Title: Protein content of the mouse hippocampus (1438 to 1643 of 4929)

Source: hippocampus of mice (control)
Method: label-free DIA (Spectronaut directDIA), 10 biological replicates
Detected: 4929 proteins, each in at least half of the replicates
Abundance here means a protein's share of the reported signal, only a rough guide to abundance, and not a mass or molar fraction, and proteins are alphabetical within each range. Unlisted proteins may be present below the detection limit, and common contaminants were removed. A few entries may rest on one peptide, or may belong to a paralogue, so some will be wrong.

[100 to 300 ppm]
Alanine--tRNA ligase, cytoplasmic (Aars1); Actin-binding LIM protein 2 (Ablim2); Active breakpoint cluster region-related protein (Abr); Medium-chain specific acyl-CoA dehydrogenase, mitochondrial (Acadm); Cytoplasmic aconitate hydratase (Aco1); Acyl-coenzyme A thioesterase 11 (Acot11); ADP-ribosylhydrolase ARH1 (Adprh); Aminoacyl tRNA synthase complex-interacting multifunctional protein 1 (Aimp1); Adenylate kinase 2, mitochondrial (Ak2); Aldose reductase-related protein 2 (Akr1b8); Aflatoxin B1 aldehyde reductase member 2 (Akr7a2); 4-trimethylaminobutyraldehyde dehydrogenase (Aldh9a1); Amyloid beta precursor like protein 1 (Aplp1); DCC-interacting protein 13-alpha (Appl1); ADP-ribosylation factor 6 (Arf6); ADP-ribosylation factor GTPase-activating protein 2 (Arfgap2); ADP-ribosylation factor-like protein 1 (Arl1); ADP-ribosylation factor-like protein 15 (Arl15); Arpin (Arpin); Acid ceramidase (Asah1); Caytaxin (Atcay); Atlastin-1 (Atl1).
Barrier-to-autointegration factor (Banf1); Bcl-2-like protein 1 (Bcl2l1); BolA-like protein 1 (Bola1); Phospholipid transfer protein C2CD2L (C2cd2l); Voltage-dependent calcium channel subunit alpha-2/delta-3 (Cacna2d3); Calumenin (Calu); Calpain small subunit 1 (Capns1); Ceramide synthase 1 (Cers1); Cysteine and histidine-rich domain-containing protein 1 (Chordc1); CLIP-associating protein 2 (Clasp2); Claudin-10 (Cldn10); ATP-dependent Clp protease proteolytic subunit, mitochondrial (Clpp); Clusterin (Clu); CKLF-like MARVEL transmembrane domain-containing protein 4 (Cmtm4); Protein canopy homolog 2 (Cnpy2); Cytochrome c oxidase assembly factor 6 homolog (Coa6); Ubiquinone biosynthesis protein COQ9, mitochondrial (Coq9); Coronin-2B (Coro2b); Cytochrome c oxidase subunit 5B, mitochondrial (Cox5b); Cartilage acidic protein 1 (Crtac1); Cold shock domain-containing protein E1 (Csde1); Casein kinase I isoform epsilon (Csnk1e).
Cleavage stimulation factor subunit 2 (Cstf2); Cortactin-binding protein 2 (Cttnbp2); Copper homeostasis protein cutC homolog (Cutc); Dynactin subunit 5 (Dctn5); Putative hydrolase DDAH2 (Ddah2); Diacylglycerol kinase gamma (Dgkg); Dehydrogenase/reductase SDR family member 1 (Dhrs1); Dehydrogenase/reductase SDR family member 7 (Dhrs7); DmX-like protein 2 (Dmxl2); Aspartyl aminopeptidase (Dnpep); Developmentally-regulated GTP-binding protein 2 (Drg2); Delta(3,5)-Delta(2,4)-dienoyl-CoA isomerase, mitochondrial (Ech1); Enoyl-CoA delta isomerase 1, mitochondrial (Eci1); Eukaryotic translation initiation factor 1A, X-chromosomal (Eif1ax); Eukaryotic translation initiation factor 2 subunit 2 (Eif2s2); Eukaryotic translation initiation factor 3 subunit H (Eif3h); Eukaryotic translation initiation factor 5A-2 (Eif5a2); ER membrane protein complex subunit 4 (Emc4); Glycerophosphocholine cholinephosphodiesterase ENPP6 (Enpp6); Ectonucleoside triphosphate diphosphohydrolase 2 (Entpd2); Ephrin type-A receptor 4 (Epha4); Endoplasmic reticulum-Golgi intermediate compartment protein 1 (Ergic1).
Erlin-2 (Erlin2); Electron transfer flavoprotein-ubiquinone oxidoreductase, mitochondrial (Etfdh); Exocyst complex component 2 (Exoc2); Phenylalanine--tRNA ligase alpha subunit (Farsa); F-box only protein 2 (Fbxo2); Farnesyl pyrophosphate synthase (Fdps); Fibrinogen alpha chain (Fga); Peptidyl-prolyl cis-trans isomerase FKBP4 (Fkbp4); Ketosamine-3-kinase (Fn3krp); Ferritin light chain 1 (Ftl1); Far upstream element-binding protein 1 (Fubp1); Gamma-aminobutyric acid receptor subunit alpha-1 (Gabra1); Gamma-aminobutyric acid receptor subunit alpha-5 (Gabra5); ADP-ribosylation factor-binding protein GGA1 (Gga1); Gap junction gamma-3 protein (Gjc3); Glycolipid transfer protein (Gltp); Guanine nucleotide-binding protein G(I)/G(S)/G(O) subunit gamma-5 (Gng5); Guanine nucleotide-binding protein-like 1 (Gnl1); Glucosamine-6-phosphate deaminase 2 (Gnpda2); Golgi reassembly-stacking protein 2 (Gorasp2); G-protein coupled receptor family C group 5 member B (Gprc5b); Glutamate receptor 3 (Gria3).
Glutamate receptor ionotropic, NMDA 2A (Grin2a); Metabotropic glutamate receptor 5 (Grm5); Hydroxyacyl-coenzyme A dehydrogenase, mitochondrial (Hadh); Hepatoma-derived growth factor-related protein 2 (Hdgfl2); Hepatocyte growth factor-regulated tyrosine kinase substrate (Hgs); Heterogeneous nuclear ribonucleoprotein H (Hnrnph1); Heterogeneous nuclear ribonucleoprotein H2 (Hnrnph2); Homer protein homolog 3 (Homer3); Serine protease HTRA2, mitochondrial (Htra2); Isochorismatase domain-containing protein 1 (Isoc1); Lysine--tRNA ligase (Kars1); UPF0606 protein KIAA1549 (Kiaa1549); Uncharacterized protein KIAA1671 (Kiaa1671); Kinesin heavy chain isoform 5C (Kif5c); Kinesin light chain 2 (Klc2); Leucine--tRNA ligase, cytoplasmic (Lars1); LIM and SH3 domain protein 1 (Lasp1); LIM domain-containing protein 2 (Limd2); Leucine-rich repeat-containing protein 7 (Lrrc7); Protein LSM12 (Lsm12); Myelin and lymphocyte protein (Mal); Mesencephalic astrocyte-derived neurotrophic factor (Manf).
Muscleblind-like protein 2 (Mbnl2); Methylmalonyl-CoA epimerase, mitochondrial (Mcee); Malignant T-cell-amplified sequence 1 (Mcts1); Mitofusin-2 (Mfn2); [F-actin]-monooxygenase MICAL2 (Mical2); Molybdopterin synthase catalytic subunit (Mocs2); Mitochondrial pyruvate carrier 1 (Mpc1); Moesin (Msn); Mitochondrial fission process protein 1 (Mtfp1); C-1-tetrahydrofolate synthase, cytoplasmic (Mthfd1); Myosin-9 (Myh9); N-acyl-phosphatidylethanolamine-hydrolyzing phospholipase D (Napepld); RNA-binding protein Nova-1 (Nova1); NMDA receptor synaptonuclear signaling and neuronal migration factor (Nsmf); BDNF/NT-3 growth factors receptor (Ntrk2); Diphosphoinositol polyphosphate phosphohydrolase 3-alpha (Nudt10/Nudt11); Nucleoporin Nup43 (Nup43); Protein O-GlcNAcase (Oga); Pterin-4-alpha-carbinolamine dehydratase 2 (Pcbd2); Protocadherin alpha-4 (Pcdha4/Pcdha9/Pcdha10); Programmed cell death 6-interacting protein (Pdcd6ip); Dual specificity calcium/calmodulin-dependent 3',5'-cyclic nucleotide phosphodiesterase 1B (Pde1b).
cGMP-dependent 3',5'-cyclic phosphodiesterase (Pde2a); Protein disulfide-isomerase A4 (Pdia4); [Pyruvate dehydrogenase (acetyl-transferring)] kinase isozyme 3, mitochondrial (Pdk3); Xaa-Pro dipeptidase (Pepd); PEX5-related protein (Pex5l); Glycerol-3-phosphate phosphatase (Pgp); Membrane-associated progesterone receptor component 2 (Pgrmc2); Phosphatase and actin regulator 1 (Phactr1); Plasminogen receptor (KT) (Plgrkt); Purine nucleoside phosphorylase (Pnp); Protein phosphatase 1B (Ppm1b); Protein phosphatase inhibitor 2 (Ppp1r2); Polyglutamine-binding protein 1 (Pqbp1); cAMP-dependent protein kinase type I-alpha regulatory subunit (Prkar1a); Ribose-phosphate pyrophosphokinase 1 (Prps1); Prostamide/prostaglandin F synthase (Prxl2b); Proteasome subunit beta type-2 (Psmb2); Proteasome subunit beta type-7 (Psmb7); 26S proteasome non-ATPase regulatory subunit 1 (Psmd1); 26S proteasome non-ATPase regulatory subunit 13 (Psmd13); Phosphoserine phosphatase (Psph); Receptor-type tyrosine-protein phosphatase alpha (Ptpra).
Receptor-type tyrosine-protein phosphatase S (Ptprs); Putative peptidyl-tRNA hydrolase PTRHD1 (Ptrhd1); 6-pyruvoyl tetrahydrobiopterin synthase (Pts); Purine-rich element-binding protein gamma (Purg); Uncharacterized protein C1orf198 homolog (Q8C3W1); Ras-related protein Rab-12 (Rab12); Ras-related protein Rab-9B (Rab9b); Guanine nucleotide exchange factor MSS4 (Rabif); UV excision repair protein RAD23 homolog A (Rad23a); Ran GTPase-activating protein 1 (Rangap1); Ras-related protein Rap-1b (Rap1b); Rap guanine nucleotide exchange factor 2 (Rapgef2); RNA-binding protein 14 (Rbm14); Receptor expression-enhancing protein 5 (Reep5); Large ribosomal subunit protein uL18 (Rpl5); Ras-related protein R-Ras (Rras); Ras-related protein R-Ras2 (Rras2); Small COPII coat GTPase SAR1B (Sar1b); Myotubularin-related protein 5 (Sbf1); Secretory carrier-associated membrane protein 3 (Scamp3); Protein transport protein Sec23A (Sec23a); SEC23-interacting protein (Sec23ip).
Serpin B6 (Serpinb6); Endophilin-B1 (Sh3glb1); SH3 and multiple ankyrin repeat domains protein 1 (Shank1); Solute carrier family 12 member 2 (Slc12a2); Urea transporter 1 (Slc14a1); Solute carrier family 7 member 14 (Slc7a14); Stromal membrane-associated protein 1 (Smap1); Stromal membrane-associated protein 2 (Smap2); U2 small nuclear ribonucleoprotein A' (Snrpa1); Small nuclear ribonucleoprotein Sm D1 (Snrpd1); Sorbitol dehydrogenase (Sord); Serine/arginine-rich splicing factor 4 (Srsf4); Serine/arginine-rich splicing factor 5 (Srsf5); Lupus La protein homolog (Ssb); Single-stranded DNA-binding protein, mitochondrial (Ssbp1); STE20/SPS1-related proline-alanine-rich protein kinase (Stk39); Syntaxin-8 (Stx8); Succinate--CoA ligase [GDP-forming] subunit beta, mitochondrial (Suclg2); Synaptopodin (Synpo); Synaptotagmin-2 (Syt2); TBC1 domain family member 10B (Tbc1d10b); Protein THEM6 (Them6).
Thioredoxin-related transmembrane protein 4 (Tmx4); Trafficking protein particle complex subunit 4 (Trappc4); Protein tweety homolog 3 (Ttyh3); Thioredoxin domain-containing protein 5 (Txndc5); Ubiquitin-conjugating enzyme E2 Z (Ube2z); Synaptic vesicle membrane protein VAT-1 homolog-like (Vat1l); Prefoldin subunit 3 (Vbp1); BUB3-interacting and GLEBS motif-containing protein ZNF207 (Znf207).